# VWF von Willebrand factor, Homo sapiens (entries 1 to 166 of 332)

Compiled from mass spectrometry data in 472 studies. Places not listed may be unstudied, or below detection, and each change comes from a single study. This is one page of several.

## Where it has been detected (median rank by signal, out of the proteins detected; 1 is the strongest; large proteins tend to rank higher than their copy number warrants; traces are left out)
internal thoracic artery endothelial cells [rank 7 of 3000 (1 study)]
endothelial cells [rank 14 of 4300 (1 study)]
dermal microvascular endothelial cells [rank 18 of 6500 (1 study)]
endothelial colony forming cells [rank 22 of 8300 (1 study)]
blood outgrowth endothelial cells [rank 29 of 8300 (1 study)]
liver endothelial cells [rank 39 of 8400 (1 study)]
cardiac endothelial cells [rank 42 of 8400 (1 study)]
placenta barrier model [rank 43 of 7000 (1 study)]
brain endothelial cells [rank 55 of 8500 (1 study)]
lung endothelial cells [rank 59 of 8500 (1 study)]
kidney endothelial cells [rank 62 of 8500 (1 study)]
synovial membrane [rank 61 of 7000 (1 study)]
blood platelets [rank 48 of 2600 (4 studies, 25 to 160)]
aortic endothelial cells [rank 75 of 6100 (2 studies, 66 to 84)]
pleura [rank 82 of 5500 (1 study)]
liver sinusoidal endothelial cells [rank 100 of 6800 (1 study)]
platelets [rank 73 of 3100 (7 studies, 42 to 270)]
brain microvascular endothelial cells [rank 130 of 6500 (2 studies, 73 to 200)]
dermal lymphatic endothelial cells [rank 150 of 4600 (1 study)]
coronary artery endothelial cells [rank 140 of 3900 (4 studies, 18 to 380)]
HUVEC [rank 190 of 6000 (7 studies, 35 to 3300)]
nasal mucosa [rank 130 of 2400 (2 studies, 69 to 180)]
exhaled breath condensate [rank 51 of 270 (1 study)]
testis [rank 240 of 5700 (1 study)]
lymph node perfusate [rank 130 of 1500 (1 study)]
thrombus [rank 140 of 1800 (2 studies, 110 to 180)]
surgical drain fluid [rank 160 of 1700 (1 study)]
temporal artery [rank 280 of 4200 (1 study)]
dermis [rank 220 of 2300 (3 studies, 78 to 670)]
umbilical vein endothelial cells [rank 340 of 5400 (5 studies, 25 to 390)]
meninges [rank 260 of 2800 (2 studies, 170 to 340)]
visceral adipose tissue [rank 250 of 2300 (3 studies, 240 to 380)]
platelet-rich fibrin [rank 72 of 180 (1 study)]
tumor [rank 430 of 6200 (1 study)]
subcutaneous adipose tissue [rank 310 of 3100 (4 studies, 200 to 730)]
uterosacral ligament [rank 170 of 870 (1 study)]
iris [rank 310 of 2800 (1 study)]
fibroblastic foci [rank 310 of 2700 (1 study)]
meningioma [rank 200 of 1100 (1 study)]
skull bone marrow [rank 400 of 4300 (1 study)]
cerebral thrombus [rank 140 of 530 (1 study)]
lung fibroblasts on scaffold [rank 130 of 390 (1 study)]
olfactory mucosa [rank 390 of 3300 (1 study)]
blood [rank 320 of 2200 (2 studies, 120 to 520)]
pancreatic neuroendocrine neoplasm [rank 600 of 7000 (1 study)]
wound fluid [rank 200 of 750 (1 study)]
skull [rank 490 of 4200 (2 studies, 260 to 720)]
leukocytes [rank 230 of 880 (1 study)]
paraganglioma [rank 470 of 3500 (1 study)]
mammary gland [rank 250 of 950 (1 study)]
blood serum [rank 160 of 390 (24 studies, middle half 140 to 200)]
trigeminal ganglion [rank 390 of 2300 (1 study)]
occipital artery [rank 530 of 4200 (1 study)]
lung [rank 470 of 3200 (10 studies, middle half 350 to 580)]
breast [rank 430 of 2600 (5 studies, 180 to 620)]
mural thrombus [rank 360 of 1700 (1 study)]
drain fluid [rank 340 of 1500 (1 study)]
blood plasma [rank 180 of 360 (51 studies, middle half 130 to 230)]
peripheral blood mononuclear cells [rank 750 of 6300 (3 studies, 64 to 760)]
blood plasma (Homo sapiens with Severe acute respiratory syndrome coronavirus 2) [rank 160 of 290 (1 study)]
sural nerve [rank 290 of 920 (1 study)]
bone marrow plasma cells [rank 770 of 5900 (1 study)]
mature scar [rank 380 of 1400 (1 study)]
metastatic tumor [rank 490 of 2100 (1 study)]
skin [rank 650 of 3600 (8 studies, middle half 580 to 990)]
right atrium [rank 820 of 5200 (2 studies, 790 to 860)]
sonicate fluid [rank 500 of 1900 (2 studies, 380 to 620)]
left atrial appendage [rank 540 of 2200 (1 study)]
medulloblastoma [rank 1100 of 7700 (2 studies, 1000 to 1100)]
peripheral nerve [rank 260 of 450 (1 study)]
melanoma [rank 940 of 6100 (2 studies, 440 to 1400)]
medulloblastoma tumor [rank 1100 of 8300 (1 study)]
thoracic aorta [rank 1000 of 6800 (1 study)]
ovarian carcinoma [rank 830 of 4400 (1 study)]
left atrium [rank 980 of 5300 (1 study)]
glomerulus [rank 580 of 1800 (5 studies, 120 to 700)]
craniopharyngioma [rank 840 of 3600 (1 study)]
carotid atherosclerotic plaque [rank 960 of 4400 (1 study)]
kidney tubulointerstitium [rank 1200 of 6800 (1 study)]
breast tumor [rank 910 of 3900 (4 studies, 850 to 1700)]
carotid artery [rank 690 of 2200 (1 study)]
heart left ventricle [rank 1000 of 4300 (4 studies, 760 to 1200)]
pancreatic stroma [rank 1200 of 5300 (1 study)]
hESC-derived organoids [rank 1400 of 7200 (1 study)]
cerebrospinal fluid [rank 530 of 1100 (8 studies, middle half 330 to 640)]
pancreatic tumor [rank 1200 of 5100 (4 studies, 640 to 1500)]
heart [rank 1100 of 4200 (3 studies, 770 to 1400)]
prefrontal cortex [rank 1600 of 8500 (1 study)]
placental villi (Homo sapiens with Zika virus) [rank 960 of 3200 (1 study)]
spleen [rank 970 of 3200 (1 study)]
bronchoalveolar lavage fluid (Homo sapiens with Severe acute respiratory syndrome coronavirus 2) [rank 460 of 720 (1 study)]
metastatic pancreatic ductal adenocarcinoma tumor [rank 1400 of 7000 (1 study)]
placental villi [rank 980 of 3200 (1 study)]
arterial media [rank 450 of 670 (1 study)]
NP/inner annulus fibrosus [rank 560 of 990 (1 study)]
femoral artery [rank 1100 of 3600 (1 study)]
urinary bladder [rank 1200 of 4600 (1 study)]
vertebra bone marrow [rank 1300 of 5400 (1 study)]
esophagus [rank 1400 of 5800 (3 studies, 950 to 2300)]
glomeruli [rank 1100 of 3800 (2 studies, 650 to 1600)]
urine [rank 820 of 2000 (7 studies, 540 to 1200)]
white matter [rank 1500 of 6900 (1 study)]
follicular fluid [rank 590 of 980 (1 study)]
thyroid gland [rank 1200 of 4100 (2 studies, 1000 to 1400)]
interventricular septum [rank 1400 of 5400 (1 study)]
anus [rank 960 of 2600 (1 study)]
lung tumor [rank 1300 of 4700 (5 studies, 450 to 2400)]
left ventricle [rank 1400 of 5000 (5 studies, 1000 to 2000)]
adrenal gland [rank 1500 of 6300 (3 studies, 830 to 2800)]
bronchoalveolar lavage fluid [rank 600 of 910 (1 study)]
outer annulus fibrosus [rank 770 of 1500 (1 study)]
colon [rank 1300 of 4300 (7 studies, 57 to 1800)]
intestine [rank 990 of 2400 (2 studies, 560 to 1400)]
colon submucosa/wall [rank 1100 of 3000 (1 study)]
pelvis [rank 1500 of 5400 (1 study)]
right atrial appendage [rank 1300 of 3900 (1 study)]
colon mucosa [rank 1300 of 3700 (4 studies, 640 to 1400)]
pelvis bone marrow [rank 1600 of 5500 (1 study)]
vertebra [rank 1600 of 5700 (1 study)]
Burkitt lymphoma tumor [rank 1500 of 4900 (1 study)]
seminal vesicle [rank 930 of 1800 (1 study)]
thyroid [rank 1000 of 2100 (2 studies, 780 to 1200)]
glioblastoma [rank 1400 of 4100 (2 studies, 1200 to 1600)]
lymph node [rank 1000 of 2000 (1 study)]
exocrine pancreas parenchyma [rank 1800 of 5900 (1 study)]
skeletal muscle [rank 1300 of 3000 (9 studies, middle half 970 to 1500)]
oral squamous cell carcinoma [rank 1600 of 4600 (1 study)]
muscle-tendon tissue [rank 1300 of 3000 (1 study)]
ovary [rank 1200 of 2300 (1 study)]
monocytes [rank 1300 of 3000 (1 study)]
myocardium [rank 1300 of 2800 (1 study)]
pancreatic tumor stroma [rank 1100 of 1900 (1 study)]
ovarian tumor [rank 2200 of 7300 (3 studies, 1000 to 3000)]
ileum [rank 1500 of 3500 (1 study)]
alveoli [rank 960 of 1400 (1 study)]
bile [rank 1200 of 2000 (2 studies, 930 to 1400)]
glioblastoma tumor [rank 1400 of 3100 (1 study)]
placenta [rank 1200 of 2000 (2 studies, 870 to 1500)]
prostate [rank 1300 of 2500 (2 studies, 970 to 1700)]
lung alveoli [rank 1100 of 1700 (1 study)]
amniotic fluid [rank 1100 of 1700 (2 studies, 1100 to 1200)]
proximal colon [rank 1100 of 1600 (1 study)]
colorectal tumor [rank 1800 of 4700 (4 studies, 1300 to 2300)]
adrenal medulla [rank 1300 of 2400 (1 study)]
CD34+ bone marrow cells [rank 1800 of 4100 (1 study)]
infrarenal aorta [rank 1300 of 2300 (1 study)]
pancreas [rank 2200 of 6400 (2 studies, 740 to 3700)]
CA1 region of hippocampus [rank 2000 of 5300 (1 study)]
aortic valve [rank 1700 of 3800 (1 study)]
mitral valve [rank 1600 of 3000 (1 study)]
head and neck squamous cell carcinoma tumor [rank 2800 of 9200 (1 study)]
kidney [rank 1800 of 3600 (4 studies, 1200 to 2700)]
dermal fibroblasts [rank 2500 of 7100 (2 studies, 2300 to 2800)]
type 2 skeletal muscle fibers [rank 1300 of 1900 (1 study)]
tonsil [rank 1800 of 3600 (2 studies, 860 to 2800)]
1411H cells [rank 1400 of 2100 (1 study)]
skeletal muscle fibers [rank 1500 of 2400 (3 studies, 1100 to 1600)]
left ventricle myocardium [rank 1600 of 2800 (1 study)]
lentoid bodies [rank 2800 of 8700 (1 study)]
pancreatic β-like cell spheroids [rank 1500 of 2400 (1 study)]
iPSC-derived endothelial cells [rank 2600 of 6700 (1 study)]
kidney tubules [rank 2200 of 5000 (1 study)]
pancreatic islets [rank 2700 of 6900 (1 study)]
liver [rank 2300 of 4800 (12 studies, middle half 1800 to 3100)]
brain [rank 2500 of 5700 (2 studies, 2100 to 2900)]
dorsolateral prefrontal cortex [rank 1800 of 2800 (1 study)]